**Eggerthella lenta AB8n2 culture supernatant with 10 mM acetate versus none, 47.5 h**

The gut bacterium Eggerthella lenta strain AB8n2 was grown anaerobically in the defined medium EDM1 with 10 mM acetate or without added acetate, and the supernatants were compared at 47.5 h. Acetate is proposed to be a key carbon source for E. lenta, which gets energy by breaking down arginine to citrulline and ornithine. Carboxylic acids were measured by targeted LC-MS with 3-nitrophenylhydrazine derivatization.

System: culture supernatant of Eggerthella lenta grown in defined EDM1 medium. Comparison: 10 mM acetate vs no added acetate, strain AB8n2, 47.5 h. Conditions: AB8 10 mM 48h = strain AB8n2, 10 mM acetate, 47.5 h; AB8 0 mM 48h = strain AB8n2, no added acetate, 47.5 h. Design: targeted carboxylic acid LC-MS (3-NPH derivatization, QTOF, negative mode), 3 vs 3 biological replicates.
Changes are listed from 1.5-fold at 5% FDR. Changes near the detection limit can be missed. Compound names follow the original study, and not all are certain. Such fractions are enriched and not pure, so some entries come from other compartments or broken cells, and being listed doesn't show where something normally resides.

Of 15 compounds tested, 4 were higher and 2 lower in “AB8 10 mM 48h” than in “AB8 0 mM 48h”.

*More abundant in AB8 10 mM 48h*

| metabolite | fold |
| --- | --- |
| Acetic acid | 7.5x |
| 2-Methylbutyric acid | 3.1x |
| Indoleacetic acid | 2.3x |
| Citrulline | 1.7x |

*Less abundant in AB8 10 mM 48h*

| metabolite | fold |
| --- | --- |
| Arginine | 2.9x |
| Indolelactic acid | 1.9x |

The higher acetic acid mostly reflects acetate remaining from the supplement. Beyond that, arginine is depleted further and citrulline, 2-methylbutyric acid and indoleacetic acid are higher, while indolelactic acid is lower.